Title: hH4-1 – Histone H4, Neurospora crassa

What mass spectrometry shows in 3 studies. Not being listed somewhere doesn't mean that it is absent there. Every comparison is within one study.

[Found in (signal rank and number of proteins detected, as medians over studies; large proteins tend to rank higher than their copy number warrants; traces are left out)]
cultured cells; #200 of 3200 (2 studies, 72 to 340)
conidia; #280 of 3600 (1 study)
mycelium; #340 of 3600 (1 study)